Title: Serum lipids of people with benign multiple sclerosis, positive-ion LC-MS

Serum from people with benign multiple sclerosis, a form of the disease with little disability after many years, was analysed by reversed-phase LC-MS with positive-mode electrospray. This mode detects choline-containing phospholipids, sphingomyelins, lysophosphatidylcholines, and neutral lipids such as triglycerides, diglycerides and cholesteryl esters, which appear as ammonium adducts.

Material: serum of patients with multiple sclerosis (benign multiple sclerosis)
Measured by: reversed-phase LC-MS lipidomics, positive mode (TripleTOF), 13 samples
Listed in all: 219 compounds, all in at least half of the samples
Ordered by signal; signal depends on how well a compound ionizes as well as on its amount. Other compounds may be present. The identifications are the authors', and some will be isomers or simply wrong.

PC 36:4
SM 34:1
PC 38:4
TG 52:3
TG 52:2
LPC 16:0
TG 52:4
LPC 18:0
SM 42:2
LPC 18:2
TG 50:2
TG 54:4
TG 50:3
TG 54:3
SM 42:1
TG 54:5
SM 34:2
SM 40:1
TG 50:1
SM 36:1
LPC 18:1
TG 54:6
SM 40:2
TG 52:5
TG 48:2
SM 35:1
TG 52:1
SM 38:1
TG 54:2
TG 48:1
TG 50:4
CE 18:2
TG 48:3
LPC P-18:0
TG 46:1
TG 56:7
SM 32:1
TG 56:6
TG 46:2
TG 52:6
TG 54:7
TG 56:5
TG 56:8
TG 51:2
TG 50:5
SM 41:1
TG 53:3
TG 52:0
TG 50:0
TG 54:1
PE P-38:5
TG 48:0
TG 44:1
SM 33:1
TG 51:3
PE 36:2
TG 56:4
TG 53:6
TG 53:4
TG 53:2
TG 46:3
PE P-36:4
TG 44:2
TG 46:0
SM 37:1
LPC 20:3
LPC 22:6
TG 51:4
CE 20:4
SM 42:4
PC 34:5
LPE 18:2
SM 41:2
PC 38:8
TG 51:1
SM 43:2
TG 56:3
PE P-38:6
DG 36:3
TG 42:1
TG 42:0
TG 54:8
CE 18:1
TG 58:8
TG 49:1
TG 56:9
TG 49:2
DG 36:2
PC P-36:3
PE 38:6
TG 58:9
TG 58:7
PE 36:4
SM 39:2
LPE 18:0
TG 56:2
TG 49:3
TG 40:0
TG 52:7
TG 58:10
LPC 14:0
SM 43:1
LPC 15:0
PC 40:5
TG 53:5
LPE 20:4
TG 58:6
SM 32:0
PC 36:7
TG 53:1
LPC 22:5
CE 18:3
TG 55:6
PC P-44:4
PC 40:8
PC P-38:3
LPC 18:3
CE 20:3
DG 34:2
PE 40:5
LPC 16:1
PC 35:5
DG 36:4
TG 56:1
TG 40:1
TG 55:3
PC 35:3
PC 38:9
SM 37:2
LPC 17:1
PE P-34:1
TG 58:5
PC 32:3
TG 54:0
SM 44:2
PC P-42:4
LPC 19:0
PC 40:10
LPC 20:2
PC 34:4
TG 58:3
CE 22:6
SM 32:2
LPC 20:0
TG 55:4
TG 49:0
PE P-40:4
DG 36:1
SM 33:2
TG 55:2
SM 44:1
PC 30:1
TG 58:2
CE 16:0
TG 56:10
TG 58:4
CE 20:5
SM 40:4
TG 58:11
SM 35:2
SM 39:4
SM 30:1
DG 34:3
TG 60:10
DG 38:5
TG 60:11
LPC 22:4
TG 60:9
PC 37:7
TG 54:9
SM 38:4
PC 42:4
LPC 24:0
SM 28:1
DG 32:1
PC P-40:3
PC 28:0
PC 40:7
PC 42:11
PC 41:4
DG 38:4
SM 39:1
DG 38:6
TG 58:1
PC P-36:4
TG 57:7
PC 42:8
CE 16:1
DG 32:2
DG 36:5
TG 57:5
TG 60:12
DG 34:0
SM 31:1
TG 55:1
LPC 22:0
LPC P-20:0
PC 44:4
DG 32:0
DG 38:3
PC 42:5
PC 33:3
PC 37:5
TG 60:5
DG 40:6
DG 36:0
SM 30:0
LPC 24:1
TG 58:12
LPC 22:1
TG 60:1
DG 35:1
TG 56:11
DG 33:1
DG 30:1
TG 62:2
LPE 16:1
DG 35:2
SM 29:1

Phosphatidylcholines such as PC 36:4 and PC 38:4, sphingomyelin SM 34:1 and the common triglycerides TG 52:2 and TG 52:3 rank highest, matching the lipoprotein lipids of human serum. Cholesteryl esters ionise relatively poorly under these conditions, so their rank understates how abundant they are in blood.